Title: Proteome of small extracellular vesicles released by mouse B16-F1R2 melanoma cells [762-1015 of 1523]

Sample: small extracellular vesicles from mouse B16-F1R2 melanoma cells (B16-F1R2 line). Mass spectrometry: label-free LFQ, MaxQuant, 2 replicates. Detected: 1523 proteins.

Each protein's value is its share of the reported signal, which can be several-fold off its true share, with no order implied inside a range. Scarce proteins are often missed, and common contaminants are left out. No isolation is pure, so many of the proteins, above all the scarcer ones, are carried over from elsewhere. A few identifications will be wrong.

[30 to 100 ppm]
{"gene": "Abca5", "protein name": "Cholesterol transporter ABCA5"}
{"gene": "Abcc1", "protein name": "Multidrug resistance-associated protein 1"}
{"gene": "Abhd17b", "protein name": "Alpha/beta hydrolase domain-containing protein 17B"}
{"gene": "Actr1b", "protein name": "Beta-centractin"}
{"gene": "Actr2", "protein name": "Actin-related protein 2"}
{"gene": "Adam12", "protein name": "Disintegrin and metalloproteinase domain-containing protein 12"}
{"gene": "Adam17", "protein name": "Disintegrin and metalloproteinase domain-containing protein 17"}
{"gene": "Adamts1", "protein name": "A disintegrin and metalloproteinase with thrombospondin motifs 1"}
{"gene": "Adcy7", "protein name": "Adenylate cyclase type 7"}
{"gene": "Adgra3", "protein name": "Adhesion G protein-coupled receptor A3"}
{"gene": "Adsl", "protein name": "Adenylosuccinate lyase"}
{"gene": "Ahcyl1", "protein name": "S-adenosylhomocysteine hydrolase-like protein 1"}
{"gene": "Alcam", "protein name": "CD166 antigen"}
{"gene": "Ap2m1", "protein name": "AP-2 complex subunit mu"}
{"gene": "Aph1a", "protein name": "Gamma-secretase subunit APH-1A"}
{"gene": "Arf5", "protein name": "ADP-ribosylation factor 5"}
{"gene": "Arpc1b", "protein name": "Actin-related protein 2/3 complex subunit 1B"}
{"gene": "Arpc2", "protein name": "Actin-related protein 2/3 complex subunit 2"}
{"gene": "Arpc4", "protein name": "Actin-related protein 2/3 complex subunit 4"}
{"gene": "Atp13a2", "protein name": "Polyamine-transporting ATPase 13A2"}
{"gene": "Atp5mc3/Atp5mc1", "protein name": "ATP synthase F(0) complex subunit C3, mitochondrial"}
{"gene": "Atp6ap1", "protein name": "V-type proton ATPase subunit S1"}
{"gene": "Atp6v1g1", "protein name": "V-type proton ATPase subunit G 1"}
{"gene": "Atp6v1h", "protein name": "V-type proton ATPase subunit H"}
{"gene": "Aurkb", "protein name": "Aurora kinase B"}
{"gene": "Boc", "protein name": "Brother of CDO"}
{"gene": "Brs3", "protein name": "Bombesin receptor subtype-3"}
{"gene": "Cand1", "protein name": "Cullin-associated NEDD8-dissociated protein 1"}
{"gene": "Capzb", "protein name": "F-actin-capping protein subunit beta"}
{"gene": "Cat", "protein name": "Catalase"}
{"gene": "Cav2", "protein name": "Caveolin-2"}
{"gene": "Cc2d1a", "protein name": "Coiled-coil and C2 domain-containing protein 1A"}
{"gene": "Cc2d1b", "protein name": "Coiled-coil and C2 domain-containing protein 1B"}
{"gene": "Ccdc69", "protein name": "Coiled-coil domain-containing protein 69"}
{"gene": "Cd72", "protein name": "B-cell differentiation antigen CD72"}
{"gene": "Cd9", "protein name": "CD9 antigen"}
{"gene": "Cdca3", "protein name": "Cell division cycle-associated protein 3"}
{"gene": "Cdh19", "protein name": "Cadherin 19, type 2"}
{"gene": "Cdk1", "protein name": "Cyclin-dependent kinase 1"}
{"gene": "Cemip2", "protein name": "Cell surface hyaluronidase"}
{"gene": "Chic2", "protein name": "Cysteine-rich hydrophobic domain-containing protein 2"}
{"gene": "Chmp3", "protein name": "Charged multivesicular body protein 3"}
{"gene": "Chpf", "protein name": "Chondroitin sulfate synthase 2"}
{"gene": "Chsy3", "protein name": "Chondroitin sulfate synthase 3"}
{"gene": "Cldnd1", "protein name": "Claudin domain-containing protein 1"}
{"gene": "Cndp2", "protein name": "Cytosolic non-specific dipeptidase"}
{"gene": "Cnnm2", "protein name": "Metal transporter CNNM2"}
{"gene": "Cnp", "protein name": "2',3'-cyclic-nucleotide 3'-phosphodiesterase"}
{"gene": "Cntn1", "protein name": "Contactin-1"}
{"gene": "Cobll1", "protein name": "Cordon-bleu protein-like 1"}
{"gene": "Colec10", "protein name": "Collectin-10"}
{"gene": "Coro1a", "protein name": "Coronin-1A"}
{"gene": "Coro1c", "protein name": "Coronin-1C"}
{"gene": "Cotl1", "protein name": "Coactosin-like protein"}
{"gene": "Crim1", "protein name": "Cysteine-rich motor neuron 1 protein"}
{"gene": "Csnk1a1", "protein name": "Casein kinase I isoform alpha"}
{"gene": "Ctdsp1", "protein name": "Carboxy-terminal domain RNA polymerase II polypeptide A small phosphatase 1"}
{"gene": "Cul5", "protein name": "Cullin-5"}
{"gene": "Cyb5b", "protein name": "Cytochrome b5 type B"}
{"gene": "Daglb", "protein name": "Diacylglycerol lipase-beta"}
{"gene": "Dars1", "protein name": "Aspartate--tRNA ligase, cytoplasmic"}
{"gene": "Ddb1", "protein name": "DNA damage-binding protein 1"}
{"gene": "Dhx9", "protein name": "ATP-dependent RNA helicase A"}
{"gene": "Dlg1", "protein name": "Disks large homolog 1"}
{"gene": "Dnajb6", "protein name": "DnaJ homolog subfamily B member 6"}
{"gene": "Dnm1l", "protein name": "Dynamin-1-like protein"}
{"gene": "Dpp3", "protein name": "Dipeptidyl peptidase 3"}
{"gene": "Eef1d", "protein name": "Elongation factor 1-delta"}
{"gene": "Efr3a", "protein name": "Protein EFR3 homolog A"}
{"gene": "Eif1/Eif1b", "protein name": "Eukaryotic translation initiation factor 1"}
{"gene": "Eif4h", "protein name": "Eukaryotic translation initiation factor 4H"}
{"gene": "Ephb4", "protein name": "Ephrin type-B receptor 4"}
{"gene": "Eprs1", "protein name": "Bifunctional glutamate/proline--tRNA ligase"}
{"gene": "Esd", "protein name": "S-formylglutathione hydrolase"}
{"gene": "Ezr", "protein name": "Ezrin"}
{"gene": "F10", "protein name": "Coagulation factor X"}
{"gene": "F13a1", "protein name": "Coagulation factor XIII A chain"}
{"gene": "Fermt2", "protein name": "Fermitin family homolog 2"}
{"gene": "Fkbp6", "protein name": "Inactive peptidyl-prolyl cis-trans isomerase FKBP6"}
{"gene": "Fmod", "protein name": "Fibromodulin"}
{"gene": "Fzd7/Fzd2", "protein name": "Frizzled-7"}
{"gene": "G6pdx", "protein name": "Glucose-6-phosphate 1-dehydrogenase X"}
{"gene": "Ganab", "protein name": "Neutral alpha-glucosidase AB"}
{"gene": "Gdi1", "protein name": "Rab GDP dissociation inhibitor alpha"}
{"gene": "Gga1", "protein name": "ADP-ribosylation factor-binding protein GGA1"}
{"gene": "Ggh", "protein name": "Gamma-glutamyl hydrolase"}
{"gene": "Ginm1", "protein name": "Glycoprotein integral membrane protein 1"}
{"gene": "Gipc1", "protein name": "PDZ domain-containing protein GIPC1"}
{"gene": "Gja3", "protein name": "Gap junction alpha-3 protein"}
{"gene": "Glipr2", "protein name": "Golgi-associated plant pathogenesis-related protein 1"}
{"gene": "Glrx3", "protein name": "Glutaredoxin-3"}
{"gene": "Gnao1", "protein name": "Guanine nucleotide-binding protein G(o) subunit alpha"}
{"gene": "Gng5", "protein name": "Guanine nucleotide-binding protein G(I)/G(S)/G(O) subunit gamma-5"}
{"gene": "Gpi", "protein name": "Glucose-6-phosphate isomerase"}
{"gene": "Gusb", "protein name": "Beta-glucuronidase"}
{"gene": "Hapln1", "protein name": "Hyaluronan and proteoglycan link protein 1"}
{"gene": "Hint1", "protein name": "Adenosine 5'-monophosphoramidase HINT1"}
{"gene": "Hnrnpk", "protein name": "Heterogeneous nuclear ribonucleoprotein K"}
{"gene": "Hnrnpu", "protein name": "Heterogeneous nuclear ribonucleoprotein U"}
{"gene": "Hpd", "protein name": "4-hydroxyphenylpyruvate dioxygenase"}
{"gene": "Hspa9", "protein name": "Stress-70 protein, mitochondrial"}
{"gene": "Hspe1", "protein name": "10 kDa heat shock protein, mitochondrial"}
{"gene": "Hsph1", "protein name": "Heat shock protein 105 kDa"}
{"gene": "Hyou1", "protein name": "Hypoxia up-regulated protein 1"}
{"gene": "Iars1", "protein name": "Isoleucine--tRNA ligase, cytoplasmic"}
{"gene": "Idh1", "protein name": "Isocitrate dehydrogenase [NADP] cytoplasmic"}
{"gene": "Ifngr1", "protein name": "Interferon gamma receptor 1"}
{"gene": "Igsf11", "protein name": "Immunoglobulin superfamily member 11"}
{"gene": "Il17ra", "protein name": "Interleukin-17 receptor A"}
{"gene": "Incenp", "protein name": "Inner centromere protein"}
{"gene": "Itga1", "protein name": "Integrin alpha-1"}
{"gene": "Itga2b", "protein name": "Integrin alpha-IIb"}
{"gene": "Itga9", "protein name": "Integrin alpha-9"}
{"gene": "Kiaa1549", "protein name": "UPF0606 protein KIAA1549"}
{"gene": "Kif4", "protein name": "Chromosome-associated kinesin KIF4"}
{"gene": "Kpna3", "protein name": "Importin subunit alpha-4"}
{"gene": "Lama4", "protein name": "Laminin subunit alpha-4"}
{"gene": "Lamtor2", "protein name": "Ragulator complex protein LAMTOR2"}
{"gene": "Lamtor5", "protein name": "Ragulator complex protein LAMTOR5"}
{"gene": "Lgals9", "protein name": "Galectin-9"}
{"gene": "Lman2", "protein name": "Vesicular integral-membrane protein VIP36"}
{"gene": "Lrp8", "protein name": "Low-density lipoprotein receptor-related protein 8"}
{"gene": "Ltbr", "protein name": "Tumor necrosis factor receptor superfamily member 3"}
{"gene": "Map2k1", "protein name": "Dual specificity mitogen-activated protein kinase kinase 1"}
{"gene": "Mapk1", "protein name": "Mitogen-activated protein kinase 1"}
{"gene": "Mapre2", "protein name": "Microtubule-associated protein RP/EB family member 2"}
{"gene": "Marcksl1", "protein name": "MARCKS-related protein"}
{"gene": "Masp1", "protein name": "Mannan-binding lectin serine protease 1"}
{"gene": "Mat2a", "protein name": "S-adenosylmethionine synthase isoform type-2"}
{"gene": "Mdh1", "protein name": "Malate dehydrogenase, cytoplasmic"}
{"gene": "Megf10", "protein name": "Multiple epidermal growth factor-like domains protein 10"}
{"gene": "Mfsd1", "protein name": "Lysosomal dipeptide transporter MFSD1"}
{"gene": "Mgat5", "protein name": "Alpha-1,6-mannosylglycoprotein 6-beta-N-acetylglucosaminyltransferase A"}
{"gene": "Mpp1", "protein name": "55 kDa erythrocyte membrane protein"}
{"gene": "Mrc2", "protein name": "C-type mannose receptor 2"}
{"gene": "Myo10", "protein name": "Unconventional myosin-X"}
{"gene": "Myo1b", "protein name": "Unconventional myosin-Ib"}
{"gene": "Myo5a", "protein name": "Unconventional myosin-Va"}
{"gene": "Nckap1", "protein name": "Nck-associated protein 1"}
{"gene": "Ndrg3", "protein name": "Protein NDRG3"}
{"gene": "Nectin3", "protein name": "Nectin-3"}
{"gene": "Neto2", "protein name": "Neuropilin and tolloid-like protein 2"}
{"gene": "Nherf1", "protein name": "Na(+)/H(+) exchange regulatory cofactor NHE-RF1"}
{"gene": "Nisch", "protein name": "Nischarin"}
{"gene": "Nostrin", "protein name": "Nostrin"}
{"gene": "Npm1", "protein name": "Nucleophosmin"}
{"gene": "Nradd", "protein name": "Death domain-containing membrane protein NRADD"}
{"gene": "Nup210", "protein name": "Nuclear pore membrane glycoprotein 210"}
{"gene": "Nus1", "protein name": "Dehydrodolichyl diphosphate synthase complex subunit Nus1"}
{"gene": "Oat", "protein name": "Ornithine aminotransferase, mitochondrial"}
{"gene": "Optn", "protein name": "Optineurin"}
{"gene": "Parp12", "protein name": "Protein mono-ADP-ribosyltransferase PARP12"}
{"gene": "Parvb", "protein name": "Beta-parvin"}
{"gene": "Pcdh1", "protein name": "Protocadherin 1"}
{"gene": "Pcdh7", "protein name": "Protocadherin 7"}
{"gene": "Pdgfrb", "protein name": "Platelet-derived growth factor receptor beta"}
{"gene": "Peli1", "protein name": "E3 ubiquitin-protein ligase pellino homolog 1"}
{"gene": "Pfkl", "protein name": "ATP-dependent 6-phosphofructokinase, liver type"}
{"gene": "Pi4ka", "protein name": "Phosphatidylinositol 4-kinase alpha"}
{"gene": "Piezo1", "protein name": "Piezo-type mechanosensitive ion channel component 1"}
{"gene": "Pin1", "protein name": "Peptidyl-prolyl cis-trans isomerase NIMA-interacting 1"}
{"gene": "Pld1", "protein name": "Phospholipase"}
{"gene": "Plekhh3", "protein name": "Pleckstrin homology domain-containing family H member 3"}
{"gene": "Plod1", "protein name": "Procollagen-lysine,2-oxoglutarate 5-dioxygenase 1"}
{"gene": "Plxnb1", "protein name": "Plexin-B1"}
{"gene": "Prdx2", "protein name": "Peroxiredoxin-2"}
{"gene": "Psen2", "protein name": "Presenilin-2"}
{"gene": "Psma2", "protein name": "Proteasome subunit alpha type-2"}
{"gene": "Psma5", "protein name": "Proteasome subunit alpha type-5"}
{"gene": "Psma7/Psma8", "protein name": "Proteasome subunit alpha type-7"}
{"gene": "Psmc2", "protein name": "26S proteasome regulatory subunit 7"}
{"gene": "Psmd11", "protein name": "26S proteasome non-ATPase regulatory subunit 11"}
{"gene": "Psmd3", "protein name": "26S proteasome non-ATPase regulatory subunit 3"}
{"gene": "Pttg1ip", "protein name": "Pituitary tumor-transforming gene 1 protein-interacting protein"}
{"gene": "Rab32", "protein name": "Ras-related protein Rab-32"}
{"gene": "Rab8b", "protein name": "Ras-related protein Rab-8B"}
{"gene": "Rack1", "protein name": "Small ribosomal subunit protein RACK1"}
{"gene": "Ranbp1", "protein name": "Ran-specific GTPase-activating protein"}
{"gene": "Rasa3", "protein name": "Ras GTPase-activating protein 3"}
{"gene": "Rhobtb3", "protein name": "Rho-related BTB domain-containing protein 3"}
{"gene": "Rnf11", "protein name": "RING finger protein 11"}
{"gene": "Rpl11", "protein name": "Large ribosomal subunit protein uL5"}
{"gene": "Rpl24", "protein name": "Large ribosomal subunit protein eL24"}
{"gene": "Rpl26", "protein name": "Large ribosomal subunit protein uL24"}
{"gene": "Rpl27a", "protein name": "Large ribosomal subunit protein uL15"}
{"gene": "Rpl29", "protein name": "Large ribosomal subunit protein eL29"}
{"gene": "Rplp2", "protein name": "Large ribosomal subunit protein P2"}
{"gene": "Rps13", "protein name": "Small ribosomal subunit protein uS15"}
{"gene": "Rps17", "protein name": "Small ribosomal subunit protein eS17"}
{"gene": "Rps23", "protein name": "Small ribosomal subunit protein uS12"}
{"gene": "Rps24", "protein name": "Small ribosomal subunit protein eS24"}
{"gene": "Rras", "protein name": "Ras-related protein R-Ras"}
{"gene": "Rtcb", "protein name": "RNA-splicing ligase RtcB homolog"}
{"gene": "Scrib", "protein name": "Protein scribble homolog"}
{"gene": "Sema3b", "protein name": "Semaphorin-3B"}
{"gene": "Sema4b", "protein name": "Semaphorin-4B"}
{"gene": "Sft2d2", "protein name": "Vesicle transport protein SFT2B"}
{"gene": "Sh3kbp1", "protein name": "SH3 domain-containing kinase-binding protein 1"}
{"gene": "Skp1", "protein name": "S-phase kinase-associated protein 1"}
{"gene": "Slc12a8", "protein name": "Solute carrier family 12 member 8"}
{"gene": "Slc16a6", "protein name": "Monocarboxylate transporter 7"}
{"gene": "Slc20a1", "protein name": "Sodium-dependent phosphate transporter 1"}
{"gene": "Slc29a3", "protein name": "Equilibrative nucleoside transporter 3"}
{"gene": "Slc37a2", "protein name": "Glucose-6-phosphate exchanger SLC37A2"}
{"gene": "Slc39a14", "protein name": "Metal cation symporter ZIP14"}
{"gene": "Smurf2", "protein name": "E3 ubiquitin-protein ligase SMURF2"}
{"gene": "Snx1", "protein name": "Sorting nexin-1"}
{"gene": "Snx17", "protein name": "Sorting nexin-17"}
{"gene": "Snx33", "protein name": "Sorting nexin-33"}
{"gene": "Snx5", "protein name": "Sorting nexin-5"}
{"gene": "Snx8", "protein name": "Sorting nexin-8"}
{"gene": "Spns1", "protein name": "Protein spinster homolog 1"}
{"gene": "Spred1", "protein name": "Sprouty-related, EVH1 domain-containing protein 1"}
{"gene": "Spryd7", "protein name": "SPRY domain-containing protein 7"}
{"gene": "Sri", "protein name": "Sorcin"}
{"gene": "Sspn", "protein name": "Sarcospan"}
{"gene": "Stam", "protein name": "Signal transducing adapter molecule 1"}
{"gene": "Steap1", "protein name": "STEAP1 protein"}
{"gene": "Stxbp3", "protein name": "Syntaxin-binding protein 3"}
{"gene": "Susd6", "protein name": "Sushi domain-containing protein 6"}
{"gene": "Syngr1", "protein name": "Synaptogyrin-1"}
{"gene": "Tagln2", "protein name": "Transgelin-2"}
{"gene": "Tecpr1", "protein name": "Tectonin beta-propeller repeat-containing protein 1"}
{"gene": "Tg", "protein name": "Thyroglobulin"}
{"gene": "Tjp1", "protein name": "Tight junction protein 1"}
{"gene": "Tmc8", "protein name": "Transmembrane channel-like protein 8"}
{"gene": "Tmed2", "protein name": "Transmembrane emp24 domain-containing protein 2"}
{"gene": "Tmem168", "protein name": "Transmembrane protein 168"}
{"gene": "Tmem222", "protein name": "Transmembrane protein 222"}
{"gene": "Tmem63b", "protein name": "Mechanosensitive cation channel TMEM63B"}
{"gene": "Tnip1", "protein name": "TNFAIP3-interacting protein 1"}
{"gene": "Tnxb", "protein name": "Tenascin XB"}
{"gene": "Tpm3", "protein name": "Tropomyosin alpha-3 chain"}
{"gene": "Trip11", "protein name": "Thyroid hormone receptor interactor 11"}
{"gene": "Tspan7", "protein name": "Tetraspanin-7"}
{"gene": "Tuba1a/Tuba3a", "protein name": "Tubulin alpha-1A chain"}
{"gene": "Tubb3", "protein name": "Tubulin beta-3 chain"}
{"gene": "Tulp4", "protein name": "Tubby-related protein 4"}
{"gene": "Uap1l1", "protein name": "UDP-N-acetylhexosamine pyrophosphorylase-like protein 1"}
{"gene": "Ugdh", "protein name": "UDP-glucose 6-dehydrogenase"}
{"gene": "Upf1", "protein name": "Regulator of nonsense transcripts 1"}
{"gene": "Usp5", "protein name": "Ubiquitin carboxyl-terminal hydrolase 5"}
{"gene": "Vamp5", "protein name": "Vesicle-associated membrane protein 5"}
{"gene": "Vangl2", "protein name": "Vang-like protein 2"}
{"gene": "Vasp", "protein name": "Vasodilator-stimulated phosphoprotein"}
{"gene": "Vcl", "protein name": "Vinculin"}
{"gene": "Vps26a", "protein name": "Vacuolar protein sorting-associated protein 26A"}
{"gene": "Vps29", "protein name": "Vacuolar protein sorting-associated protein 29"}
{"gene": "Vti1a", "protein name": "Vesicle transport through interaction with t-SNAREs homolog 1A"}
{"gene": "Wdfy2", "protein name": "WD repeat and FYVE domain-containing protein 2"}
{"gene": "Xpnpep1", "protein name": "Xaa-Pro aminopeptidase 1"}
{"gene": "Zdhhc13", "protein name": "Palmitoyltransferase ZDHHC13"}
{"gene": "Zdhhc9", "protein name": "Palmitoyltransferase ZDHHC9"}
{"gene": "Znrf3", "protein name": "E3 ubiquitin-protein ligase ZNRF3"}